Title: Proteome of bulk human pancreatic ductal adenocarcinoma tissue (1 to 252 of 2529)

Snap-frozen tumours from patients with pancreatic ductal adenocarcinoma (PDAC) were lysed whole and analysed by label-free mass spectrometry. PDAC typically holds relatively few cancer cells within a dense stroma of fibroblasts, immune cells, vessels and extracellular matrix, so a bulk lysate mixes both compartments.

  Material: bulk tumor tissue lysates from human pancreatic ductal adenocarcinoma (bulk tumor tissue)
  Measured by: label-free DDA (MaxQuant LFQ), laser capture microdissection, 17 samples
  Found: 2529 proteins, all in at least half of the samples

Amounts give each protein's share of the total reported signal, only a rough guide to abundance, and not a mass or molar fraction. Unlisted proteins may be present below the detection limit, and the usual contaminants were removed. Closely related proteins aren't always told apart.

  ALB, Albumin [13%]
  ACTB/POTEE, Actin, cytoplasmic 1 [6.2%]
  HBB, Hemoglobin subunit beta [5.7%]
  HBA1/HBZ, Hemoglobin subunit alpha [3.2%]
  VIM, Vimentin [2.1%]
  IGHG1, Immunoglobulin gamma-1 heavy chain [1.7%]
  MYH9, Myosin-9 [1.5%]
  FLNA, Filamin-A [1.3%]
  FBN1, Fibrillin-1 [1.2%]
  GAPDH/GAPDHS, Glyceraldehyde-3-phosphate dehydrogenase [1%]
  TF, Serotransferrin [0.96%]
  ANXA2, Annexin A2 [0.95%]
  COL6A3, Collagen alpha-3(VI) chain [0.83%]
  LUM, Lumican [0.83%]
  PPIA/PPIAL4F/PPIAL4C/…, Peptidyl-prolyl cis-trans isomerase A [0.82%]
  FN1, Fibronectin [0.81%]
  ACTA2, Actin, aortic smooth muscle [0.73%]
  KRT19, Keratin, type I cytoskeletal 19 [0.73%]
  KRT8, Keratin, type II cytoskeletal 8 [0.73%]
  PLEC, Plectin [0.64%]
  TUBA1B/TUBA4B, Tubulin alpha-1B chain [0.61%]
  P0DOX7, Immunoglobulin kappa light chain [0.58%]
  PKM, Pyruvate kinase PKM [0.58%]
  SERPINA1, Alpha-1-antitrypsin [0.58%]
  HP, Haptoglobin [0.55%]
  LMNA, Prelamin-A/C [0.52%]
  FGG, Fibrinogen gamma chain [0.5%]
  POSTN, Periostin [0.5%]
  ACTN4, Alpha-actinin-4 [0.48%]
  PGK1, Phosphoglycerate kinase 1 [0.47%]
  LGALS1, Galectin-1 [0.45%]
  AHNAK, Neuroblast differentiation-associated protein AHNAK [0.44%]
  ENO1, Alpha-enolase [0.44%]
  HSPA8, Heat shock cognate 71 kDa protein [0.41%]
  TPI1, Triosephosphate isomerase [0.4%]
  S100A8, Protein S100-A8 [0.38%]
  COL1A2, Collagen alpha-2(I) chain [0.38%]
  TMSB4X, Thymosin beta-4 [0.38%]
  H2BC13/H2BC14/H2BC15/…, Histone H2B type 1-L [0.37%]
  H4C1, Histone H4 [0.37%]
  TUBB4B, Tubulin beta-4B chain [0.36%]
  FGB, Fibrinogen beta chain [0.36%]
  C3, Complement C3 [0.35%]
  HSPA5, Endoplasmic reticulum chaperone BiP [0.34%]
  PDIA3, Protein disulfide-isomerase A3 [0.34%]
  COL1A1, Collagen alpha-1(I) chain [0.33%]
  S100A9, Protein S100-A9 [0.33%]
  IGHA1, Immunoglobulin heavy constant alpha 1 [0.32%]
  APOA1, Apolipoprotein A-I [0.32%]
  CFL1, Cofilin-1 [0.3%]
  TAGLN, Transgelin [0.29%]
  PFN1, Profilin-1 [0.29%]
  HSP90AA1/HSP90AA2P/HSP90AA5P, Heat shock protein HSP 90-alpha [0.29%]
  HSPG2, Basement membrane-specific heparan sulfate proteoglycan core protein [0.29%]
  ANXA5, Annexin A5 [0.28%]
  DEFA3/DEFA1, Neutrophil defensin 3 [0.28%, found in 15 of 17]
  TPM1, Tropomyosin alpha-1 chain [0.28%]
  H3-3A/H3C15/H3C1/…, Histone H3.3 [0.28%]
  HSP90B1, Endoplasmin [0.28%]
  EEF1A1P5/EEF1A1, Putative elongation factor 1-alpha-like 3 [0.28%]
  COL6A1, Collagen alpha-1(VI) chain [0.27%]
  H2AC14/H2AC12/H2AC7/…, Histone H2A type 1-J [0.27%]
  P4HB, Protein disulfide-isomerase [0.27%]
  COL12A1, Collagen alpha-1(XII) chain [0.26%]
  COL14A1, Collagen alpha-1(XIV) chain [0.26%]
  FLNB, Filamin-B [0.25%]
  ALDOA, Fructose-bisphosphate aldolase A [0.25%]
  YWHAE, 14-3-3 protein epsilon [0.25%]
  TLN1, Talin-1 [0.24%]
  GSTP1, Glutathione S-transferase P [0.24%]
  CALM2, Calmodulin [0.24%]
  ANXA1, Annexin A1 [0.23%]
  PRDX1, Peroxiredoxin-1 [0.23%]
  FGA, Fibrinogen alpha chain [0.22%]
  PRELP, Prolargin [0.22%]
  FBLN1, Fibulin-1 [0.22%]
  ANXA4, Annexin A4 [0.22%]
  MYL6, Myosin light polypeptide 6 [0.22%]
  ACTN1, Alpha-actinin-1 [0.21%]
  TGM2, Protein-glutamine gamma-glutamyltransferase 2 [0.21%]
  LTF, Lactotransferrin [0.21%]
  HSPB1, Heat shock protein beta-1 [0.21%]
  LDHA/LDHAL6A/LDHC, L-lactate dehydrogenase A chain [0.21%]
  KRT18, Keratin, type I cytoskeletal 18 [0.21%]
  IGHG2, Immunoglobulin heavy constant gamma 2 [0.2%]
  VCL, Vinculin [0.2%]
  COL6A2, Collagen alpha-2(VI) chain [0.2%]
  YWHAZ, 14-3-3 protein zeta/delta [0.19%]
  DCN, Decorin [0.19%]
  CLTC/CLTCL1, Clathrin heavy chain 1 [0.19%]
  HNRNPA2B1, Heterogeneous nuclear ribonucleoproteins A2/B1 [0.19%]
  VCAN, Versican core protein [0.18%]
  HPX, Hemopexin [0.18%]
  GSN/DNAI7, Gelsolin [0.17%]
  IGLL5/IGLC1, Immunoglobulin lambda-1 light chain [0.17%]
  CALR, Calreticulin [0.17%]
  THBS1, Thrombospondin-1 [0.17%]
  CALD1, Caldesmon [0.17%]
  CAP1, Adenylyl cyclase-associated protein 1 [0.17%]
  IGHG3, Immunoglobulin heavy constant gamma 3 [0.17%]
  ATP5F1B, ATP synthase F(1) complex subunit beta, mitochondrial [0.16%]
  MSN, Moesin [0.16%]
  SPTAN1, Spectrin alpha chain, non-erythrocytic 1 [0.16%]
  PGAM5, Serine/threonine-protein phosphatase PGAM5, mitochondrial [0.16%]
  NIT2, Omega-amidase NIT2 [0.16%, found in 15 of 17]
  HSPA1B/HSPA1A, Heat shock 70 kDa protein 1B [0.16%]
  EEF2, Elongation factor 2 [0.16%]
  MYH11, Myosin-11 [0.16%]
  CSRP1, Cysteine and glycine-rich protein 1 [0.16%]
  KRT7, Keratin, type II cytoskeletal 7 [0.16%]
  ANXA6, Annexin A6 [0.15%]
  CTSD, Cathepsin D [0.15%]
  A2M, Alpha-2-macroglobulin [0.15%]
  TUBB/TUBB8B, Tubulin beta chain [0.14%]
  TAGLN2, Transgelin-2 [0.14%]
  HSP90AB1/HSP90AB3P, Heat shock protein HSP 90-beta [0.14%]
  CFH/CFHR3, Complement factor H [0.14%]
  PPIB, Peptidyl-prolyl cis-trans isomerase B [0.13%]
  S100A11, Protein S100-A11 [0.13%]
  SPTBN1, Spectrin beta chain, non-erythrocytic 1 [0.13%]
  ATP5F1A, ATP synthase F(1) complex subunit alpha, mitochondrial [0.12%]
  OLFM4, Olfactomedin-4 [0.12%]
  SERPINH1, Serpin H1 [0.12%]
  BGN, Biglycan [0.12%]
  IGHM, Immunoglobulin heavy constant mu [0.12%]
  DPYSL3/DPYS, Dihydropyrimidinase-related protein 3 [0.12%]
  TPM3, Tropomyosin alpha-3 chain [0.11%]
  LGALS3, Galectin-3 [0.11%]
  TGFBI, Transforming growth factor-beta-induced protein ig-h3 [0.11%]
  CSE1L, Exportin-2 [0.11%]
  CLIC1, Chloride intracellular channel protein 1 [0.11%]
  VDAC1, Non-selective voltage-gated ion channel VDAC1 [0.11%]
  H1-4/H1-1/H1-6, Histone H1.4 [0.11%]
  GC, Vitamin D-binding protein [0.11%]
  HBD, Hemoglobin subunit delta [0.11%]
  TKT, Transketolase [0.1%]
  NME2, Nucleoside diphosphate kinase B [0.1%]
  UBA1, Ubiquitin-like modifier-activating enzyme 1 [0.1%]
  HMGB1/HMGB1P1, High mobility group protein B1 [0.1%]
  MPO, Myeloperoxidase [0.1%]
  ALDH1A1, Aldehyde dehydrogenase 1A1 [0.1%]
  TPM2, Tropomyosin beta chain [0.099%]
  HSPD1, 60 kDa heat shock protein, mitochondrial [0.099%]
  EMILIN1, EMILIN-1 [0.099%]
  MVP, Major vault protein [0.098%]
  TMSB10, Thymosin beta-10 [0.096%]
  PGAM1/PGAM4/PGAM2, Phosphoglycerate mutase 1 [0.095%]
  S100P, Protein S100-P [0.095%]
  MDH2, Malate dehydrogenase, mitochondrial [0.095%]
  WDR1, WD repeat-containing protein 1 [0.095%]
  GANAB, Neutral alpha-glucosidase AB [0.094%]
  DYNC1H1, Cytoplasmic dynein 1 heavy chain 1 [0.094%]
  GPI, Glucose-6-phosphate isomerase [0.093%]
  ARHGDIA, Rho GDP-dissociation inhibitor 1 [0.092%]
  EFEMP1, EGF-containing fibulin-like extracellular matrix protein 1 [0.089%]
  CP, Ceruloplasmin [0.089%]
  CKAP4, Cytoskeleton-associated protein 4 [0.088%]
  HNRNPK, Heterogeneous nuclear ribonucleoprotein K [0.086%]
  LCP1, Plastin-2 [0.085%]
  EIF4A1, Eukaryotic initiation factor 4A-I [0.085%]
  IQGAP1, Ras GTPase-activating-like protein IQGAP1 [0.084%]
  ASPN, Asporin [0.084%]
  THBS2, Thrombospondin-2 [0.082%]
  GDI2, Rab GDP dissociation inhibitor beta [0.082%]
  MIF, Macrophage migration inhibitory factor [0.081%]
  PALLD/MYPN, Palladin [0.08%]
  CTSB, Cathepsin B [0.079%]
  VCP, Transitional endoplasmic reticulum ATPase [0.079%]
  MYL12A/MYL12B, Myosin regulatory light chain 12A [0.077%]
  TPM4, Tropomyosin alpha-4 chain [0.077%]
  RRBP1/NIN, Ribosome-binding protein 1 [0.076%]
  C4B, Complement C4-B [0.076%]
  ORM1, Alpha-1-acid glycoprotein 1 [0.075%]
  EEF1G, Elongation factor 1-gamma [0.073%]
  NCL, Nucleolin [0.073%]
  RACK1, Small ribosomal subunit protein RACK1 [0.072%]
  MYH10, Myosin-10 [0.071%]
  ANXA3, Annexin A3 [0.071%]
  ACTR3/ACTR3B/ACTR3C, Actin-related protein 3 [0.07%]
  MYOF, Myoferlin [0.07%]
  KNG1, Kininogen-1 [0.069%]
  CLU, Clusterin [0.068%]
  RPLP2/RPLP1, Large ribosomal subunit protein P2 [0.068%]
  APOH, Beta-2-glycoprotein 1 [0.068%, found in 16 of 17]
  TALDO1, Transaldolase [0.067%]
  CAPG, Macrophage-capping protein [0.067%]
  CAPZB, F-actin-capping protein subunit beta [0.067%]
  PDIA4, Protein disulfide-isomerase A4 [0.066%]
  ARPC1B, Actin-related protein 2/3 complex subunit 1B [0.066%]
  MYL1/MYL3, Myosin light chain 1/3, skeletal muscle isoform [0.065%]
  SERPINF1, Pigment epithelium-derived factor [0.065%]
  S100A4, Protein S100-A4 [0.062%]
  IDH2, Isocitrate dehydrogenase [NADP], mitochondrial [0.062%]
  SLC25A5/SLC25A31, ADP/ATP translocase 2 [0.06%]
  HNRNPU, Heterogeneous nuclear ribonucleoprotein U [0.06%]
  RPS27A/UBA52/UBB/…, Ubiquitin-ribosomal protein eS31 fusion protein [0.06%]
  CFB, Complement factor B [0.059%]
  PSAP, Prosaposin [0.059%]
  PRDX6, Peroxiredoxin-6 [0.058%]
  RNH1, Ribonuclease inhibitor [0.058%]
  MDH1, Malate dehydrogenase, cytoplasmic [0.058%]
  LAMC1, Laminin subunit gamma-1 [0.058%]
  TPSAB1/TPSB2/TPSD1/…, Tryptase alpha/beta-1 [0.058%]
  APOB, Apolipoprotein B-100 [0.056%]
  HNRNPA1/HNRNPA1L2, Heterogeneous nuclear ribonucleoprotein A1 [0.056%]
  GLUD1, Glutamate dehydrogenase 1, mitochondrial [0.056%]
  HLA-A, HLA class I histocompatibility antigen, A alpha chain [0.056%]
  PRKDC, DNA-dependent protein kinase catalytic subunit [0.056%]
  PARK7, Parkinson disease protein 7 [0.056%]
  PDIA6, Protein disulfide-isomerase A6 [0.055%]
  ARPC2, Actin-related protein 2/3 complex subunit 2 [0.055%]
  PRDX2, Peroxiredoxin-2 [0.055%]
  IGKC, Immunoglobulin kappa constant [0.055%]
  ANXA11, Annexin A11 [0.054%]
  DPYSL2, Dihydropyrimidinase-related protein 2 [0.054%]
  LMNB1, Lamin-B1 [0.054%]
  CA1, Carbonic anhydrase 1 [0.054%]
  ERO1A, ERO1-like protein alpha [0.054%]
  TXNDC5, Thioredoxin domain-containing protein 5 [0.053%]
  SERPINB1, Leukocyte elastase inhibitor [0.053%]
  RAC1/RAC3, Ras-related C3 botulinum toxin substrate 1 [0.052%]
  HNRNPH1, Heterogeneous nuclear ribonucleoprotein H [0.052%]
  TNC, Tenascin [0.052%]
  RPSA, Small ribosomal subunit protein uS2 [0.052%]
  EEF1D, Elongation factor 1-delta [0.052%]
  PCBP1, Poly(rC)-binding protein 1 [0.051%]
  ATP1A1/ATP1A3/ATP1A4/…, Sodium/potassium-transporting ATPase subunit alpha-1 [0.051%]
  SEPTIN2, Septin-2 [0.051%]
  ACTR2, Actin-related protein 2 [0.051%]
  VDAC2, Non-selective voltage-gated ion channel VDAC2 [0.05%]
  XRCC6, X-ray repair cross-complementing protein 6 [0.049%]
  MYH14, Myosin-14 [0.049%]
  LAP3, Cytosol aminopeptidase [0.049%]
  GNAI2, Guanine nucleotide-binding protein G(i) subunit alpha-2 [0.048%]
  RPS3A, Small ribosomal subunit protein eS1 [0.048%]
  NT5E, 5'-nucleotidase [0.048%]
  HSPA9, Stress-70 protein, mitochondrial [0.048%]
  PDLIM5, PDZ and LIM domain protein 5 [0.048%]
  H2AC6/H2AC25/H2AC4/…, Histone H2A type 1-C [0.048%]
  CANX/CLGN, Calnexin [0.048%]
  CAPZA1, F-actin-capping protein subunit alpha-1 [0.047%]
  PYGB, Glycogen phosphorylase, brain form [0.047%]
  ITIH1, Inter-alpha-trypsin inhibitor heavy chain H1 [0.047%]
  HSPE1, 10 kDa heat shock protein, mitochondrial [0.046%]
  LASP1, LIM and SH3 domain protein 1 [0.046%]
  FTL, Ferritin light chain [0.046%]
  TUFM, Elongation factor Tu, mitochondrial [0.046%]
  A1BG, Alpha-1B-glycoprotein [0.046%]
  RPL7, Large ribosomal subunit protein uL30 [0.046%]
  COPA, Coatomer subunit alpha [0.046%]
  PLS3, Plastin-3 [0.045%]
  VTN, Vitronectin [0.045%]

Albumin, haemoglobin and immunoglobulin G rank near the top, reflecting blood and plasma trapped in the tissue. Stromal matrix proteins such as fibrillin-1, collagen VI, lumican and periostin sit alongside the ductal epithelial keratins 8 and 19, consistent with a mixed tumour sample.